## NUP88 Nuclear pore complex protein Nup88, Homo sapiens [Q99567] (entries 1 to 263 of 789)

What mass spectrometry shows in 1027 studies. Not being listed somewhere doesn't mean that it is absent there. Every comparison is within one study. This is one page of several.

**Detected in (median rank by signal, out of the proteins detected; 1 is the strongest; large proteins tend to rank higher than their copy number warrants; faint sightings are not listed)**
  testis: #360 of 5700 (1 study)
  CHME3 cells: #480 of 3800 (1 study)
  1321N1 cells: #1100 of 11000 (1 study)
  SNU-423 cells: #840 of 6600 (1 study)
  right atrial appendage: #660 of 3900 (1 study)
  LM2 cells: #920 of 7400 (1 study)
  A549 cells (Homo sapiens with Simian adenovirus Y25 with Severe acute respiratory syndrome coronavirus 2): #880 of 6400 (1 study)
  HBLAK cells: #540 of 2400 (1 study)
  MDA-MB-435 cells: #500 of 2000 (1 study)
  lung microvascular endothelial cells: #780 of 4600 (1 study)
  lymphoma cell lines: #1100 of 9100 (1 study)
  LNCaP AI cells: #970 of 6700 (1 study)
  embryoid bodies: #1000 of 7200 (1 study)
  1BR3-hTERT cells: #1000 of 7400 (1 study)
  Flp-In T-REx 293 cells: #1100 of 8300 (1 study)
  HFFF2 cells (Homo sapiens with Human betaherpesvirus 5): #980 of 6800 (1 study)
  SCaBER cells: #880 of 5400 (1 study)
  Hep3B2.1-7 cells: #990 of 6600 (1 study)
  MDA-MB-231-LM2 cells: #1000 of 5600 (1 study)
  GSC456 glioblastoma stem cells: #1100 of 7000 (1 study)
  HMC3 cells: #1200 of 8100 (2 studies, 740 to 1700)
  A549-hACE2 cells (Homo sapiens with Severe acute respiratory syndrome coronavirus 2): #1100 of 6700 (1 study)
  A549-hACE2 cells: #1100 of 6700 (1 study)
  THP-1 macrophages (Homo sapiens with Vaccinia virus): #1200 of 7200 (1 study)
  T-ALL cells: #1200 of 7500 (1 study)
  NCM460 cells: #540 of 1300 (1 study)
  neural stem cells: #1300 of 8400 (2 studies, 1300 to 1400)
  iPSC-derived neuronal cells: #1300 of 7600 (1 study)
  SNU-C5 cells (Homo sapiens with Escherichia coli): #1400 of 9100 (1 study)
  HFFF2 cells: #1200 of 6700 (1 study)
  CD34+ hematopoietic stem/progenitor cells: #1200 of 7000 (1 study)
  CD4+ T cells: #1300 of 7700 (3 studies, 910 to 1500)
  KYSE-270 cells: #1400 of 8300 (1 study)
  GP2d cells: #1200 of 6200 (1 study)
  OCI-Ly1 cells: #1400 of 7900 (1 study)
  SNU-C5 cells: #1400 of 8000 (1 study)
  iPSC-derived endothelial cells: #1300 of 6700 (1 study)
  cultured cancer cells: #1400 of 8300 (1 study)
  A549 cells (Homo sapiens with Human adenovirus C serotype 5): #1200 of 5600 (1 study)
  bone marrow plasma cells: #1100 of 4900 (2 studies)
  HFFF-TERT fibroblasts (Homo sapiens with Human betaherpesvirus 5): #1300 of 7000 (2 studies, 1100 to 1600)
  TIG-3 cells: #1300 of 6700 (1 study)
  JJN-3 cells: #1500 of 8400 (1 study)
  induced pluripotent stem cells: #1400 of 7300 (18 studies, middle half 1100 to 1700)
  embryonic stem cells: #1400 of 7100 (6 studies, 970 to 2200)
  naive pluripotent stem cells: #1100 of 4300 (1 study)
  cholangiocytes: #1400 of 7500 (1 study)
  AC16 cells: #1300 of 6500 (2 studies, 1300 to 1400)
  BT-20 cells: #1500 of 8100 (1 study)
  HCCLM3 cells: #1300 of 5800 (1 study)
  iPSC-derived retinal pigment epithelium: #1500 of 7600 (1 study)
  LP-1 cells: #1500 of 8100 (1 study)
  H1299 cells: #1500 of 7300 (3 studies, 1100 to 3100)
  A549 cells (Homo sapiens with Influenza A virus): #1400 of 7100 (4 studies, 1200 to 1800)
  LS180 cells: #1800 of 11000 (1 study)
  NCI-H23 cells: #1300 of 6100 (2 studies, 1200 to 1500)
  iPSC-derived neural cells: #1600 of 8300 (1 study)
  NALM-6 cells: #1600 of 8100 (1 study)
  U1 cells (Homo sapiens with Human immunodeficiency virus 1): #1400 of 6400 (1 study)
  U-87 MG cells: #1600 of 7900 (2 studies, 1500 to 1600)
  VM-Cub-1 cells: #860 of 2400 (1 study)
  RPMI-8226 cells: #1200 of 4900 (3 studies, 650 to 2100)
  RKO cells: #1300 of 5200 (9 studies, middle half 1200 to 1300)
  TEX cells: #1400 of 6800 (1 study)
  ovarian clear cell carcinoma cells: #1400 of 6100 (1 study)
  SK-N-SH cells (Homo sapiens with Severe acute respiratory syndrome coronavirus 2): #1200 of 4600 (1 study)
  peripheral blood AML blasts: #1300 of 5500 (1 study)
  OPM-2 cells: #1600 of 8100 (1 study)
  Flp-In 293 cells: #1600 of 7700 (1 study)
  bladder cancer cell lines: #1200 of 4900 (1 study)
  SUM159PT cells: #1300 of 5600 (5 studies, 840 to 2800)
  Hs 578T cells: #1300 of 5600 (2 studies, 1200 to 1500)
  Huh7 cells (Homo sapiens with MERS coronavirus): #1500 of 6900 (1 study)
  1411H cells: #830 of 2100 (1 study)
  pluripotent stem cells: #1400 of 5600 (1 study)
  bronchoalveolar lavage fluid: #1200 of 4600 (1 study)
  Kasumi-1 cells: #1200 of 4500 (3 studies, 890 to 2100)
  HAP1 cells: #1600 of 7000 (12 studies, middle half 1400 to 1700)
  BT-549 cells: #1400 of 5900 (4 studies, 830 to 1800)
  cardiac microtissues: #980 of 2800 (1 study)
  iPSC-derived cardiac cells: #1500 of 6800 (1 study)
  A2780 cells: #1600 of 7300 (3 studies, 1400 to 2300)
  SK-MEL-28 cells: #1600 of 7000 (2 studies, 1500 to 1600)
  SaOS-2 cells: #1600 of 7000 (1 study)
  293T cells: #1600 of 7600 (1 study)
  SW480 and SW620 cells: #1100 of 3700 (1 study)
  SW480 cells: #1600 of 6900 (7 studies, 570 to 2400)
  AC16 cells (Homo sapiens with Severe acute respiratory syndrome coronavirus 2): #1200 of 4400 (1 study)
  neural progenitor cells: #1600 of 7300 (3 studies, 1200 to 1700)
  NCI-H1568 cells: #1600 of 7200 (1 study)
  293T cells (Homo sapiens with Severe acute respiratory syndrome coronavirus 2): #1600 of 7600 (1 study)
  DAOY cells: #1500 of 5900 (2 studies, 1100 to 1800)
  U251 cells: #1400 of 5400 (3 studies, 1300 to 1800)
  iPSC-derived macrophages: #1600 of 7200 (2 studies, 1400 to 1800)
  HL-60 cells: #1400 of 5500 (4 studies, 1000 to 1800)
  AML blasts: #1500 of 5800 (2 studies, 1300 to 1600)
  K562 cells: #1500 of 5900 (23 studies, middle half 1300 to 1700)
  MFM223 and MDA-MB-231 cells: #1600 of 6900 (1 study)
  OCI-AML2 cells: #1400 of 5200 (2 studies, 1200 to 1700)
  PSN1 cells: #1800 of 8900 (1 study)
  OVCAR-8 cells: #1500 of 6000 (3 studies, 960 to 1900)
  HaCaT cells (Homo sapiens with Human alphaherpesvirus 1): #1500 of 5800 (1 study)
  cervical squamous cell carcinoma cells: #1600 of 6300 (1 study)
  CHLA-266 cells: #1000 of 2700 (1 study)
  QBI-293 cells: #1600 of 7000 (1 study)
  skin tumor: #1600 of 6500 (1 study)
  THP-1 cells (Homo sapiens with Semliki Forest virus): #1400 of 4900 (1 study)
  tumor: #1600 of 6200 (1 study)
  foreskin fibroblasts: #1700 of 7200 (1 study)
  A549 cells (Homo sapiens with Influenza B virus): #1500 of 5300 (1 study)
  cancer cell lines: #1700 of 6900 (2 studies, 1500 to 1800)
  differentiated neural progenitor cells: #1500 of 5900 (1 study)
  hTERT RPE-1 cells: #1700 of 7100 (3 studies, 1500 to 2300)
  NB1 cells: #1800 of 8300 (2 studies, 1800 to 1900)
  N/TERT-1 keratinocytes: #1700 of 6900 (1 study)
  HEK293 Flp-In cells: #1800 of 8400 (1 study)
  HMy2.C1R cells: #1800 of 7700 (1 study)
  KBM-7 cells: #1800 of 7500 (1 study)
  A549 cells: #1600 of 6300 (26 studies, middle half 1400 to 1800)
  prostate cancer organoids: #1700 of 7100 (1 study)
  SH-SY5Y cells: #1700 of 7300 (14 studies, middle half 1500 to 1900)
  Huh7 cells (Homo sapiens with Severe acute respiratory syndrome coronavirus 2): #1600 of 5900 (2 studies, 1500 to 1600)
  gastric cancer cell lines: #1800 of 7500 (1 study)
  intrahepatic cholangiocarcinoma cell lines: #1100 of 2700 (1 study)
  RC-K8 cells: #1800 of 7800 (1 study)
  BEAS-2B cells: #1500 of 5200 (2 studies, 1300 to 1600)
  KM12L4a cells: #1500 of 5600 (1 study)
  ES-2 cells: #1400 of 4800 (1 study)
  SUIT-2.028 cells: #860 of 1700 (1 study)
  DKFZ-BT66 cells: #1600 of 5700 (1 study)
  hESC-derived organoids: #1700 of 7200 (1 study)
  MOLT-4 cells: #1500 of 5600 (2 studies, 1300 to 1800)
  TT cells: #1900 of 8100 (1 study)
  acute myeloid leukemia cells: #1400 of 4300 (1 study)
  SW620 cells: #1700 of 6500 (5 studies, 1200 to 1800)
  KM12SM cells: #1700 of 6700 (1 study)
  SCC13 cells: #1400 of 4400 (1 study)
  mesenchymal stem cells: #1700 of 6900 (2 studies, 1500 to 1900)
  tumor pericytes: #1600 of 5600 (1 study)
  SK-N-SH cells: #1200 of 3300 (1 study)
  cancer-associated fibroblasts: #1700 of 6700 (2 studies)
  UM-UC-3 cells: #1300 of 4100 (2 studies, 1200 to 1400)
  HFFF-TERT fibroblasts: #1700 of 6900 (2 studies, 1500 to 1900)
  AML cells: #1600 of 5800 (4 studies, 1100 to 2400)
  A375 cells: #1600 of 6000 (13 studies, middle half 1300 to 1900)
  Burkitt lymphoma tumor: #1500 of 4900 (1 study)
  T24 cells: #1400 of 4400 (4 studies, 940 to 2000)
  sperm: #1300 of 4000 (7 studies, 600 to 1800)
  MM.1S cells: #1600 of 5600 (8 studies, middle half 1200 to 2200)
  KURAMOCHI cells: #1500 of 5100 (1 study)
  HFFF-TERT fibroblasts (Homo sapiens with Vaccinia virus): #1800 of 6900 (2 studies, 1600 to 1900)
  peripheral blood leukocytes: #1400 of 4100 (1 study)
  Huh7 cells: #1800 of 7300 (10 studies, middle half 1500 to 2100)
  NCI-H660 cells: #2100 of 9500 (1 study)
  valve interstitial cells: #1900 of 7600 (1 study)
  trophectoderm-like cells: #2000 of 8600 (1 study)
  MEL202 R625G-DEG cells: #1900 of 7900 (1 study)
  RD cells: #1900 of 7700 (2 studies, 1700 to 2100)
  MIA PaCa-2 cells: #1700 of 6100 (8 studies, middle half 1300 to 2100)
  UPMD2 cells: #1200 of 3200 (1 study)
  induced hepatocytes: #1700 of 5900 (1 study)
  CD8+ CAR-T cells: #1700 of 6400 (1 study)
  iPS cells: #1400 of 3800 (4 studies, 1100 to 1500)
  A-498 cells: #1600 of 5300 (2 studies)
  induced neurons: #1800 of 6700 (4 studies, 1700 to 3100)
  BT-474 cells: #1700 of 5800 (4 studies, 1100 to 2100)
  A431 cells: #2000 of 8000 (2 studies, 1000 to 2900)
  chronic lymphocytic leukemia cells: #1400 of 3800 (3 studies, 1300 to 1500)
  stem cell-derived cerebral organoids: #1600 of 5600 (1 study)
  HUVEC: #1800 of 6500 (5 studies, 1500 to 2300)
  luminal progenitor cells: #1700 of 5800 (1 study)
  HEK293 cells: #1700 of 6000 (45 studies, middle half 1500 to 2000)
  HaCaT cells: #1500 of 4900 (6 studies, 690 to 2100)
  A375R cells: #1700 of 5600 (1 study)
  SF188 cells: #1200 of 2800 (1 study)
  fibroblasts: #1900 of 7000 (4 studies, 1300 to 2100)
  AGS cells: #1600 of 5300 (3 studies, 1600 to 1900)
  BJ-5ta cells: #1800 of 6400 (1 study)
  SK-N-SH cells (Homo sapiens with Japanese encephalitis virus): #1300 of 3200 (1 study)
  CD4+CCR6+ T cells: #1600 of 5000 (1 study)
  T-REx-293 cells: #1900 of 7100 (2 studies, 1700 to 2000)
  lentoid bodies: #2100 of 8700 (1 study)
  JHOC-5 cells: #1900 of 6900 (2 studies, 1800 to 1900)
  brain microvascular endothelial cells: #1600 of 4900 (5 studies, 1300 to 1800)
  COR-L24 cells: #2100 of 8500 (1 study)
  fibroblasts (Homo sapiens with human cytomegalovirus): #1800 of 6600 (1 study)
  MUTZ-3 cells: #1400 of 4200 (1 study)
  memory T cells: #1700 of 5500 (1 study)
  LX-2 cells: #1900 of 7300 (2 studies, 860 to 3000)
  HUVEC-CS cells: #1700 of 5900 (1 study)
  HT-29 cells: #2000 of 7500 (5 studies, 1300 to 2300)
  NCI-H2030 cells: #1700 of 5600 (2 studies, 170 to 3200)
  pancreatic cancer cells: #1800 of 6300 (3 studies, 1000 to 2300)
  glioblastoma cells: #1800 of 6400 (5 studies, 1300 to 2500)
  MCF7 and T47D cells: #2000 of 7400 (1 study)
  SK-MEL-147 cells: #2000 of 8000 (1 study)
  SW1463 cells: #2100 of 8600 (1 study)
  OCI-AML5 cells: #1700 of 5900 (1 study)
  skeletal muscle myotubes: #1400 of 3600 (1 study)
  HepAD38 cells: #1500 of 4400 (1 study)
  proximal tubular epithelial cells: #1800 of 6400 (1 study)
  lung tumor: #1700 of 5700 (4 studies, 1600 to 3500)
  endothelial cells: #1500 of 4300 (1 study)
  NLF cells: #1400 of 3600 (1 study)
  Calu-3 cells: #2000 of 7400 (2 studies, 1500 to 2500)
  A549-ACE2 cells: #1700 of 5700 (3 studies, 820 to 2200)
  Huh1 cells: #1800 of 5900 (2 studies, 1200 to 2300)
  MelJuSo cells: #1600 of 5000 (2 studies, 1600 to 1700)
  granulosa cells: #1600 of 5200 (2 studies, 1600 to 1700)
  lymphoblastoid cells: #1400 of 3600 (2 studies, 1100 to 1600)
  mammary xenograft tumor (Homo sapiens with Mus musculus): #2100 of 8100 (1 study)
  RH36 cells: #1500 of 4300 (1 study)
  ERα-CALUX cells: #1600 of 4700 (1 study)
  Huh7 cells (Homo sapiens with SARS coronavirus): #1900 of 6500 (1 study)
  NCI-H929 cells: #2100 of 8500 (1 study)
  SK-N-BE(2) cells: #1900 of 6600 (2 studies, 1700 to 2000)
  HD-MB03 cells: #1500 of 4300 (2 studies, 1300 to 1700)
  SU.86.86 cells: #2100 of 7900 (1 study)
  IGROV1 cells: #1700 of 5200 (1 study)
  A673 cells: #1800 of 5900 (2 studies, 1600 to 2000)
  NIH:OVCAR-3 cells: #1600 of 4900 (1 study)
  MV4-11 cells: #1900 of 6300 (6 studies, 1500 to 2000)
  SK-N-SH cells (Homo sapiens with West Nile virus): #1300 of 3200 (1 study)
  GAMG cells: #2000 of 7000 (2 studies, 1700 to 2200)
  peripheral blood mononuclear cells: #1800 of 6100 (4 studies, 680 to 3200)
  naive T cells: #1700 of 5400 (1 study)
  HCT-15 cells: #1700 of 5400 (1 study)
  A549-ACE2 cells (Homo sapiens with Severe acute respiratory syndrome coronavirus 2): #1800 of 5700 (3 studies, 830 to 2400)
  neuroepithelial stem cells: #1300 of 3200 (1 study)
  H4 cells: #1700 of 5100 (1 study)
  92-1 cells: #1300 of 2900 (1 study)
  SD-1 cells: #1800 of 5700 (1 study)
  medulloblastoma: #2100 of 7700 (2 studies, 1800 to 2300)
  aortic smooth muscle cells: #1700 of 5300 (1 study)
  SK-N-BE(2) cells (Homo sapiens with Human alphaherpesvirus 3): #1800 of 5600 (1 study)
  NUGC-4 cells: #1100 of 2300 (1 study)
  neurons: #1800 of 5800 (1 study)
  fibroblasts (Homo sapiens with Murine respirovirus): #2000 of 7300 (1 study)
  RS4;11 cells: #1800 of 5800 (1 study)
  NB4 cells: #1800 of 6000 (1 study)
  MDA-MB-231 cells: #1600 of 4600 (36 studies, middle half 1400 to 1800)
  MDA-MB-468 cells: #1800 of 5600 (5 studies, 1400 to 2200)
  fibroblasts (Homo sapiens with Human betaherpesvirus 5): #2000 of 6900 (1 study)
  OVCAR-3 cells: #2200 of 8700 (2 studies, 1800 to 2600)
  hematopoietic stem cells: #1400 of 3500 (1 study)
  differentiated neurons: #1400 of 3200 (1 study)
  ML-2 cells: #1800 of 5800 (1 study)
  organotypic epidermis: #2000 of 6700 (1 study)
  double-positive cells: #1800 of 5800 (1 study)
  BLM cells: #2100 of 7700 (1 study)
  MRC-5 cells (Homo sapiens with Simian adenovirus Y25 with Severe acute respiratory syndrome coronavirus 2): #1800 of 5900 (1 study)
  bone marrow mesenchymal progenitor cells: #1400 of 3500 (1 study)
  prostate tumor orthograft (Homo sapiens with Mus musculus): #1300 of 3000 (1 study)
  bone marrow stromal stem cells: #1500 of 3700 (1 study)
  Patu-T cells: #1300 of 2800 (1 study)
  skin fibroblasts: #1700 of 5100 (4 studies, 1300 to 2900)
  NT2-D1 cells: #1700 of 4800 (1 study)
  MO3.13 cells: #1400 of 3200 (1 study)
  ARPE-19 cells: #2000 of 6600 (2 studies, 1600 to 2400)
  H9 embryonic stem cells: #1600 of 4600 (1 study)
  kidney tubular epithelial cells: #2300 of 9200 (1 study)
  LM3 cells: #1800 of 5300 (1 study)
  dermal microvascular endothelial cells: #2000 of 6700 (2 studies, 1900 to 2100)